At5g23390 AT5g23390/T32G24_2 in Arabidopsis thaliana

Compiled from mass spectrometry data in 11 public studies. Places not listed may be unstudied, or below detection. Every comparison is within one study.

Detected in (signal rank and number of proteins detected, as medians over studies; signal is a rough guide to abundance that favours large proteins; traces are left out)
- mature pollen: no. 1800 of 3700 (1 study)
- root: no. 2500 of 7100 (4 studies, 2100 to 4000)
- seedling: no. 3400 of 5800 (1 study)

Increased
- Arabidopsis thaliana suspension cell cultures; phosphate vs phosphate-starved: 1.7× (n=4)
- leaves of 28-day-old Arabidopsis thaliana plants; pNHP1 line vs wild type: 1.6× (n=3)
- leaves of 28-day-old Arabidopsis thaliana plants; pNHP2 line vs wild type: 1.7× (n=3)

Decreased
- seeds of Arabidopsis thaliana accession Cvi-0 vs seeds of Arabidopsis thaliana accession Col-0; Cvi-0 vs Col-0, imbibed seeds, polysomal fraction: 4.3× (n=3)
- Arabidopsis thaliana Col-0 plants; carbon starvation vs control with carbon: 2.6× (n=4)
- Arabidopsis thaliana Col-0 plants; nitrogen starvation vs control with nitrogen: 5.7× (n=4)
- Arabidopsis thaliana plants; carbon starvation vs control with carbon, in atg5 knockout: 1.7× (n=4)
- Arabidopsis thaliana plants; nitrogen starvation vs control with nitrogen, in atg5 knockout: 3× (n=4); this study has 2 more such comparisons

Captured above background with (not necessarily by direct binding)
- streptavidin pull-downs from roots of Arabidopsis thaliana seedlings fed biotin; CASP1-TurboID vs cytosolic TurboID: quantified only in CASP1-TurboID (n=3)
- streptavidin pull-downs from roots of Arabidopsis thaliana seedlings fed biotin; CASP1-TurboID vs plasma membrane TurboID (SYP122): quantified only in CASP1-TurboID (n=3)